# med17 Mediator of RNA polymerase II transcription subunit 17 in Xenopus laevis

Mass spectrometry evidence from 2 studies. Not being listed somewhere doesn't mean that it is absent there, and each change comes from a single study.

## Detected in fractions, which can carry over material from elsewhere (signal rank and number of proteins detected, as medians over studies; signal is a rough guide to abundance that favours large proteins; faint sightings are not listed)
• egg extract, chromatin | #320 of 1200 (1 study)

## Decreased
• Polk depletion vs mock depletion, on UV-C treated sperm chromatin [chromatin-bound proteins from sperm chromatin incubated in Xenopus laevis egg extract]: 2.5-fold (n=4)

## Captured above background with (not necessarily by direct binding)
• SCAI-N antibody pull-down vs control IgG [antibody pull-downs from Xenopus laevis egg extract]: 8.8-fold (n=4)
• SCAI-C antibody pull-down vs control IgG [antibody pull-downs from Xenopus laevis egg extract]: 50-fold (n=4)